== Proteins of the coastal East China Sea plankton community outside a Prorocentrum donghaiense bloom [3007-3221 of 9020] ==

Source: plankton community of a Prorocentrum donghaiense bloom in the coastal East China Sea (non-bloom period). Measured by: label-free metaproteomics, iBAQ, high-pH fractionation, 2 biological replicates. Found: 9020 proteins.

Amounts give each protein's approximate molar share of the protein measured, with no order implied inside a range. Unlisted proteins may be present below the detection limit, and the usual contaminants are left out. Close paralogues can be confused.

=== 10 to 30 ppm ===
1-273 124 942 hypothetical protein JCGZ_16583 (CL10481.Contig1_All) from Jatropha curcas; 1-172 78 593 hypothetical protein EUTSA_v10021407mg (CL10650.Contig3_All) from Eutrema salsugineum; 1-156 87 554 predicted protein (CL11043.Contig2_All) from Physcomitrella patens; 1-181 1 543 Light-harvesting complex protein Lhcc2 (CL11270.Contig10_All) from Rhodomonas sp. CS24; 1-146 55 492 ribosomal protein S18, component of cytosolic 80S ribosome and 40S small subunit (CL12689.Contig1_All) from Chlamydomonas reinhardtii; 1-594 255 2036 phytoene desaturase (CL14038.Contig4_All) from Micromonas sp. RCC299; 1-67 3 203 transketolase (CL14879.Contig2_All) from Ectocarpus siliculosus; 1-236 421 1128 hypothetical protein F443_00088 (CL15375.Contig2_All) from Phytophthora parasitica; 1-99 200 496 hypothetical protein EMIHUDRAFT_198786 (CL16049.Contig1_All) from Emiliania huxleyi; 1-370 553 1662 conserved hypothetical protein (CL17046.Contig3_All) from Ricinus communis; 1-345 234 1268 malate dehydrogenase (CL17231.Contig1_All) from Heterocapsa triquetra; 1-391 114 1286 predicted protein (CL17537.Contig4_All) from Chlamydomonas reinhardtii; 1-152 35 490 hypothetical protein EMIHUDRAFT_438587 (CL19447.Contig3_All) from Emiliania huxleyi; 1-186 59 616 ribosomal protein L18 (CL19555.Contig3_All) from Karlodinium veneficum; 1-778 105 2438 Isopentenyl-diphosphate delta-isomerase type 1 fused to squalene synthase (CL20545.Contig6_All) from Ectocarpus siliculosus.
1-655 149 2113 hypothetical protein GUITHDRAFT_145900 (CL20744.Contig2_All) from Guillardia theta; 1-259 240 1016 hypothetical protein AURANDRAFT_69028 (CL21013.Contig4_All) from Aureococcus anophagefferens; 1-173 56 574 hypothetical protein THAPSDRAFT_24769 (CL21393.Contig1_All) from Thalassiosira pseudonana; 1-499 184 1680 hypothetical protein GUITHDRAFT_109640 (CL21562.Contig2_All) from Guillardia theta; 1-375 94 1218 unnamed protein product (CL22245.Contig1_All) from Blastocystis hominis; 1-219 42 698 hypothetical protein THAOC_01290 (CL23207.Contig1_All) from Thalassiosira oceanica; 1-768 36 2339 DEAD box helicase (CL23273.Contig2_All) from Ectocarpus siliculosus; 1-460 127 1506 Protein disulfide-isomerase, PDIA-5 Membrane (CL239.Contig4_All) from Chondrus crispus; 1-394 184 1365 hypothetical protein AURANDRAFT_64299 (CL24390.Contig4_All) from Aureococcus anophagefferens; CL25205.Contig2_All; CL27216.Contig3_All_1; 1-83 2 250 peptidylprolyl isomerase (CL27799.Contig2_All) from Nannochloropsis gaditana; 1-207 134 754 Nucleotide-binding, alpha-beta plait (CL28023.Contig2_All) from Ostreococcus tauri; 1-78 26 259 histone-like protein (CL28433.Contig7_All) from Noctiluca scintillans; 1-411 6 1238 hypothetical protein EUTSA_v10027620mg (CL28709.Contig2_All) from Eutrema salsugineum.
CL29943.Contig3_All; 1-371 95 1207 Developmentally-regulated GTP-binding protein 1 (CL3117.Contig4_All) from Auxenochlorella protothecoides; 1-133 198 596 predicted protein (CL31438.Contig1_All) from Micromonas sp. RCC299; 1-327 551 1531 hypothetical protein POPTR_0001s01930g (CL31592.Contig5_All) from Populus trichocarpa; 1-374 56 1177 delta carbonic anhydrase 2 (CL32184.Contig2_All) from Lingulodinium polyedrum; 1-455 68 1432 dead box family RNA helicase (CL32752.Contig2_All) from Thalassiosira pseudonana; 1-155 490 954 PREDICTED: glycine-rich RNA-binding protein blt801-like (CL33018.Contig4_All) from Malus domestica; 1-167 1 501 hypothetical protein EMIHUDRAFT_237031 (CL33241.Contig1_All) from Emiliania huxleyi; 1-319 378 1334 PREDICTED: probable protein phosphatase 2C 8 isoform X1 (CL33396.Contig1_All) from Eucalyptus grandis; 1-243 13 741 hypothetical protein GUITHDRAFT_162790 (CL33444.Contig1_All) from Guillardia theta; 1-708 76 2199 hypothetical protein CICLE_v10014300mg (CL34337.Contig4_All) from Citrus clementina; 1-311 19 951 predicted protein (CL35389.Contig2_All) from Hordeum vulgare; 1-372 126 1241 26S proteasome subunit like protein (CL37571.Contig1_All) from Ectocarpus siliculosus; 1-211 5 637 light-harvesting Chl a protein 7 (CL37646.Contig2_All) from Guillardia theta; 1-565 99 1793 papain-like cysteine protease C1 (CL40920.Contig2_All) from Phytophthora sojae.
1-408 72 1295 chloroplast ferredoxin-NADP{+) reductase (CL4133.Contig2_All) from Heterocapsa triquetra; 1-492 2 1477 light-harvesting polyprotein precursor (CL42309.Contig1_All) from Amphidinium carterae; 1-423 8 1276 beta-galactosidase (CL42953.Contig2_All) from Phytophthora parasitica; 1-184 57 608 unnamed protein product (CL44520.Contig2_All) from Albugo candida; 1-308 213 1136 hypothetical protein EMIHUDRAFT_439983 (CL45368.Contig1_All) from Emiliania huxleyi; 1-190 89 658 similar to Vacuolar protein sorting 29 (Vesicle protein sorting 29) (CL45707.Contig2_All) from Ectocarpus siliculosus; CL47835.Contig4_All; 1-366 140 1237 hypothetical protein (CL47851.Contig1_All) from Pfiesteria piscicida; 1-369 100 1206 molecular chaperone (CL48184.Contig1_All) from Volvox carteri; 1-196 177 764 hypothetical protein THAOC_16412 (CL48563.Contig4_All) from Thalassiosira oceanica; 1-232 61 756 60S ribosomal proteins L8 and L2/40S ribosomal protein S15 fusion protein (CL48678.Contig2_All) from Oxyrrhis marina; 1-393 72 1250 30S ribosomal protein S1 (CL49042.Contig2_All) from Ectocarpus siliculosus; CL49183.Contig2_All; 1-517 13 1563 hypothetical protein EMIHUDRAFT_252078 (CL5180.Contig4_All) from Emiliania huxleyi; CL52087.Contig1_All.
CL56438.Contig2_All; 1-200 61 660 selenoprotein, partial (CL56973.Contig2_All) from Aureococcus anophagefferens; 1-184 2 553 light-harvesting protein, partial (CL56980.Contig1_All) from Symbiodinium sp. C3; 1-148 74 517 nucleoside diphosphate kinase (CL57622.Contig1_All) from Emiliania huxleyi; 1-360 75 1154 predicted protein (CL58461.Contig3_All) from Micromonas pusilla; 1-211 1 633 glyceraldehyde 3-phosphate dehydrogenase (CL59859.Contig3_All) from Thalassiosira pseudonana; 1-431 8 1300 aldehyde dehydrogenase (CL5990.Contig1_All) from Chlamydomonas reinhardtii; 1-413 10 1248 unnamed protein product (CL60008.Contig1_All) from Blastocystis hominis; 1-475 23 1447 catalase (CL60066.Contig2_All) from Nannochloropsis gaditana; 1-252 255 1010 hypothetical protein AURANDRAFT_64256 (CL60273.Contig1_All) from Aureococcus anophagefferens; 1-265 52 846 hypothetical protein CHLNCDRAFT_137774 (CL60845.Contig1_All) from Chlorella variabilis; 1-213 67 705 conserved hypothetical protein (CL61412.Contig2_All) from Pfiesteria piscicida; 1-115 1 345 beta tubulin (CL64304.Contig1_All) from Ectocarpus siliculosus; 1-357 3 1073 light-harvesting protein, partial (CL64817.Contig1_All) from Symbiodinium sp. C3; 1-240 145 864 fucoxanthin chl a/c protein, lhca clade (CL64829.Contig1_All) from Thalassiosira pseudonana.
1-292 171 1046 hypothetical protein EMIHUDRAFT_459103 (CL65226.Contig2_All) from Emiliania huxleyi; 1-146 41 478 cAMP-dependent protein kinase regulatory subunit (CL65833.Contig1_All) from Ectocarpus siliculosus; CL66132.Contig2_All; 1-186 79 636 ribosomal protein L18 (CL66736.Contig9_All) from Karlodinium veneficum; 1-439 74 1390 EF-1 alpha-like protein (CL67814.Contig36_All) from Heterocapsa triquetra; 1-686 96 2153 predicted protein (CL67901.Contig3_All) from Micromonas sp. RCC299; CL67923.Contig1_All; CL68418.Contig2_All from Symbiodinium sp. C3; 1-669 154 2160 PREDICTED: NADH dehydrogenase [ubiquinone] iron-sulfur protein 1, mitochondrial (CL6870.Contig2_All) from Eucalyptus grandis; CL68776.Contig1_All_1; 1-179 63 599 hypothetical protein EMIHUDRAFT_420028 (CL68875.Contig1_All) from Emiliania huxleyi; 1-651 117 2069 predicted protein (CL7904.Contig3_All) from Thalassiosira pseudonana; 1-673 14 2032 predicted protein (CL798.Contig6_All) from Micromonas sp. RCC299; Hsp70-Hsp90 organizing protein (CL8724.Contig7_All) from Triticum aestivum; 1-606 1655 3472 Kinesin-like calmodulin-binding protein (CL8996.Contig3_All) from Morus notabilis.
1-423 197 1465 adenylate kinase, putative (CL9096.Contig2_All) from Phytophthora infestans; CL9126.Contig5_All; 1-318 575 1528 catechol O-methyltransferase (CL9194.Contig1_All) from Karlodinium veneficum; 1-330 465 1454 hypothetical protein AURANDRAFT_64741 (CL935.Contig4_All) from Aureococcus anophagefferens; 1-238 282 995 hypothetical protein PPTG_18706 (CL9538.Contig1_All) from Phytophthora parasitica; 1-260 49 828 hypothetical protein EMIHUDRAFT_117184 (CL9704.Contig1_All) from Emiliania huxleyi; 1-436 175 1482 hypothetical protein SDRG_10908 (CL981.Contig4_All) from Saprolegnia diclina; 1-489 242 1708 adenylosuccinate synthetase (CL9881.Contig1_All) from Phytophthora parasitica; 1-350 218 1267 Glutamine synthetase, chloroplastic (GLN2) from Brassica napus; 1-74 51 272 Glycine-rich protein 2 (GRP-2) from Nicotiana sylvestris; 1-166 169 666 chloroplast light harvesting complex protein (Unigene100155_All) from Heterocapsa triquetra; 1-253 54 812 uroporphyrin-III C-methyltransferase (Unigene100219_All) from Emiliania huxleyi; 1-303 132 1040 hypothetical protein AURANDRAFT_4152, partial (Unigene101480_All) from Aureococcus anophagefferens; 1-99 73 369 hypothetical protein AMTR_s00001p00242930 (Unigene102700_All) from Amborella trichopoda; 1-260 1 780 chloroplast cytochrome f (Unigene1047_All) from Heterocapsa triquetra.
1-94 68 349 60S acidic ribosomal protein P2 (Unigene105540_All) from Karlodinium veneficum; 1-124 78 449 hypothetical protein EMIHUDRAFT_220626 (Unigene107138_All) from Emiliania huxleyi; Unigene109811_All; 1-149 28 474 hypothetical protein EMIHUDRAFT_435105 (Unigene110048_All) from Emiliania huxleyi; 1-243 16 744 hypothetical protein GUITHDRAFT_132308 (Unigene111600_All) from Guillardia theta; Unigene113427_All; 1-129 83 469 small subunit ribosomal protein S12e_1, cytoplasmic (Unigene113811_All) from Guillardia theta; Unigene114167_All; 1-301 6 908 predicted protein (Unigene117048_All) from Micromonas sp. RCC299; 1-300 101 1000 serine/threonine-protein phosphatase PP1-gamma catalytic subunit (Unigene117662_All) from Phytophthora infestans; Unigene120807_All; 1-195 178 762 p25-alpha-domain-containing protein (Unigene121039_All) from Coccomyxa subellipsoidea; 1-193 289 867 hypothetical protein EMIHUDRAFT_436925 (Unigene123336_All) from Emiliania huxleyi; Unigene127680_All; Unigene128188_All.
1-179 128 664 50S ribosomal protein L15 (Unigene128210_All) from Emiliania huxleyi; 1-154 3 464 unnamed protein product (Unigene130971_All) from Chondrus crispus; 1-169 26 532 hypothetical protein THAOC_01142 (Unigene134554_All) from Thalassiosira oceanica; 1-164 419 910 hypothetical protein H310_09457 (Unigene137237_All) from Aphanomyces invadans; 1-147 273 713 unknown (Unigene137892_All) from Alexandrium fundyense; 1-345 434 1468 predicted protein (Unigene139690_All) from Micromonas pusilla; 1-261 278 1060 PREDICTED: uncharacterized protein LOC101307587 (Unigene139792_All) from Fragaria vesca; 1-104 3 314 ATP synthase beta chain, mitochondrial precursor (Unigene139910_All) from Polytomella sp. Pringsheim 198.80; 1-194 53 634 hypothetical protein EMIHUDRAFT_458584 (Unigene140913_All) from Emiliania huxleyi; 1-187 158 718 mitochondrial ATP synthase oligomycin sensitivity-conferring protein, partial (Unigene140968_All) from Karlodinium veneficum; 1-165 12 506 hypothetical protein THAOC_36727, partial (Unigene141986_All) from Thalassiosira oceanica; 1-367 69 1169 peridinin chlorophyll-a binding protein apoprotein precursor (Unigene148639_All) from Symbiodinium sp. RKT-203; 1-375 100 1224 actin (Unigene156103_All) from Ditylum brightwellii; 1-189 412 978 unknown (Unigene156674_All) from Prorocentrum minimum; 1-462 77 1462 succinate dehydrogenase (Unigene156703_All) from Micromonas sp. RCC299.
1-200 155 754 hypothetical protein EMIHUDRAFT_96168 (Unigene156908_All) from Emiliania huxleyi; 1-364 244 1335 conserved unknown protein (Unigene158119_All) from Ectocarpus siliculosus; 1-304 63 974 glycoside hydrolase family 18 protein (Unigene158818_All) from Micromonas pusilla; 1-431 57 1349 hypothetical protein AURANDRAFT_27794 (Unigene158847_All) from Aureococcus anophagefferens; 1-244 691 1422 TPR domain protein (Unigene158990_All) from Thalassiosira pseudonana; 1-87 75 335 hypothetical protein POPTR_0010s13610g (Unigene160514_All) from Populus trichocarpa; 1-257 225 995 hypothetical protein AURANDRAFT_66329 (Unigene161953_All) from Aureococcus anophagefferens; 1-114 36 377 predicted protein (Unigene165750_All) from Phaeodactylum tricornutum; 1-476 107 1534 pyruvate kinase (Unigene175270_All) from Pyropia yezoensis; 1-184 127 678 hypothetical protein EMIHUDRAFT_96168 (Unigene175919_All) from Emiliania huxleyi; 1-212 21 656 hypothetical protein THAOC_08500 (Unigene177924_All) from Thalassiosira oceanica; 1-473 483 1901 putative ribulose-1,5-bisphosphate carboxylase/oxygenase small subunit N-methyltransferase I (Unigene178248_All) from Ectocarpus siliculosus; 1-415 186 1430 PREDICTED: DEAD-box ATP-dependent RNA helicase 14-like isoform X5 (Unigene178261_All) from Setaria italica; 1-206 46 663 PREDICTED: 40S ribosomal protein S8 (Unigene178611_All) from Nicotiana tomentosiformis; 1-273 9 827 conserved unknown protein (Unigene178735_All) from Ectocarpus siliculosus.
1-192 29 604 predicted protein (Unigene179073_All) from Thalassiosira pseudonana; 1-268 48 851 PREDICTED: uncharacterized protein At2g37660, chloroplastic-like (Unigene181633_All) from Setaria italica; 1-378 45 1178 uncharacterized protein LOC100274491 (Unigene182988_All) from Zea mays; 1-305 118 1032 predicted protein (Unigene190941_All) from Physcomitrella patens; 1-229 245 931 alpha/beta-hydrolase (Unigene23713_All) from Coccomyxa subellipsoidea; 1-151 3 455 PREDICTED: 40S ribosomal protein S4-3 (Unigene258041_All) from Musa acuminata; 1-83 390 638 PREDICTED: cytochrome c oxidase subunit 5b-2, mitochondrial-like (Unigene26959_All) from Cucumis sativus; 1-166 63 560 acetyl-CoA carboxylase (Unigene281310_All) from Cyclotella cryptica; 1-261 121 903 hypothetical protein EMIHUDRAFT_422016 (Unigene282064_All) from Emiliania huxleyi; 1-451 70 1422 PREDICTED: protein disulfide-isomerase-like (Unigene283987_All) from Musa acuminata; 1-389 607 1773 predicted protein (Unigene2851_All) from Micromonas sp. RCC299; 1-370 59 1168 Adaptin ear-binding coat-associated protein 1 NECAP-1 (Unigene2926_All) from Nannochloropsis gaditana; 1-281 83 925 hypothetical protein GUITHDRAFT_166637 (Unigene33396_All) from Guillardia theta; Unigene350036_All; 1-504 385 1896 Carnosine synthase 1 (Unigene3922_All) from Auxenochlorella protothecoides.
1-616 3 1850 PREDICTED: microtubule-associated protein futsch-like (Unigene39564_All) from Cicer arietinum; 1-202 12 617 light-harvesting protein, partial (Unigene41_All) from Symbiodinium sp. C3; 1-272 136 951 26S proteasome regulatory complex, subunit RPN12 (Unigene42055_All) from Guillardia theta; 1-134 111 512 PREDICTED: similar to calmodulin putative (Unigene42553_All) from Albugo laibachii; 1-321 7 969 hypothetical protein EMIHUDRAFT_434648 (Unigene427316_All) from Emiliania huxleyi; 1-445 85 1419 hypothetical protein H257_06363 (Unigene42805_All) from Aphanomyces astaci; 1-340 19 1038 predicted protein (Unigene432002_All) from Thalassiosira pseudonana; 1-198 32 625 RL13e, ribosomal protein 13e 60S large ribosomal subunit (Unigene43917_All) from Thalassiosira pseudonana; 1-81 151 393 similar to enhancer of yellow 2 homolog (Drosophila) (Unigene43939_All) from Ectocarpus siliculosus; 1-343 110 1138 hypothetical protein SDRG_07091 (Unigene439469_All) from Saprolegnia diclina; 1-270 2 811 hypothetical protein PHYSODRAFT_286118 (Unigene44250_All) from Phytophthora sojae; 1-216 14 661 hypothetical protein THAOC_20855 (Unigene444822_All) from Thalassiosira oceanica; 1-77 69 299 predicted protein (Unigene454401_All) from Micromonas sp. RCC299; 1-768 7 2310 hypothetical protein H310_07097 (Unigene459522_All) from Aphanomyces invadans; 1-81 160 402 predicted protein (Unigene469295_All) from Thalassiosira pseudonana.
1-191 107 679 unnamed protein product (Unigene471129_All) from Coffea canephora; 1-703 19 2127 hypothetical protein H310_05515 (Unigene488494_All) from Aphanomyces invadans; 1-230 95 784 60S ribosomal protein L10A (Unigene490398_All) from Thalassiosira pseudonana; Unigene504912_All; 1-262 74 859 60S ribosomal protein L7a (Unigene50800_All) from Zea mays; 1-266 21 818 hypothetical protein PHYSODRAFT_489768, partial (Unigene51400_All) from Phytophthora sojae; 1-88 114 377 conserved unknown protein (Unigene519428_All) from Ectocarpus siliculosus; Unigene524000_All; Unigene526075_All; 1-434 32 1333 plastidic enolase (Unigene526776_All) from Phaeodactylum tricornutum; 1-185 52 606 RL9, ribosomal protein 9 (Unigene56473_All) from Thalassiosira pseudonana; 1-156 176 643 predicted protein (Unigene5662_All) from Micromonas sp. RCC299; 1-103 2 310 predicted protein (Unigene567695_All) from Phaeodactylum tricornutum; 1-90 88 357 hypothetical protein EMIHUDRAFT_445015 (Unigene593292_All) from Emiliania huxleyi; 1-183 146 694 ribosomal protein L18A (Unigene59552_All) from Karlodinium veneficum.
1-281 542 1384 hypothetical protein AURANDRAFT_70874 (Unigene60263_All) from Aureococcus anophagefferens; 1-219 4 660 hypothetical protein EMIHUDRAFT_240534 (Unigene60472_All) from Emiliania huxleyi; 1-210 291 920 hypothetical protein EMIHUDRAFT_461334 (Unigene6098_All) from Emiliania huxleyi; 1-114 74 415 small nuclear ribonucleoprotein Sm D1 (Unigene628892_All) from Karlodinium veneficum; 1-92 100 375 unnamed protein product (Unigene63824_All) from Chondrus crispus; 1-81 247 489 unnamed protein product (Unigene63985_All) from Chondrus crispus; 1-540 51 1670 hypothetical protein AURANDRAFT_69702, partial (Unigene64210_All) from Aureococcus anophagefferens; 1-118 1 354 hypothetical protein AURANDRAFT_20379 (Unigene642588_All) from Aureococcus anophagefferens; Unigene646238_All; Unigene65278_All; 1-180 157 696 60S ribosomal protein L6 (Unigene65721_All) from Medicago truncatula; 1-267 21 821 PREDICTED: DCN1-like protein 2-like (Unigene668261_All) from Setaria italica; 1-181 6 548 Calcium-dependent protein kinase, isoform 2, putative (Unigene67369_All) from Oryza sativa; 1-134 58 459 predicted protein (Unigene68118_All) from Physcomitrella patens; 1-155 199 663 ribosomal protein S13, chloroplast precursor (Unigene75753_All) from Micromonas pusilla.
1-94 5 286 hypothetical protein EMIHUDRAFT_113281 (Unigene7635_All) from Emiliania huxleyi; 1-165 76 570 PREDICTED: 60S ribosomal protein L12-like (Unigene78874_All) from Cicer arietinum; 1-219 44 700 hypothetical protein VOLCADRAFT_82578 (Unigene79987_All) from Volvox carteri; 1-450 2 1351 hypothetical protein EMIHUDRAFT_422478 (Unigene80032_All) from Emiliania huxleyi; 1-100 85 384 conserved hypothetical protein (Unigene86392_All) from Karlodinium veneficum.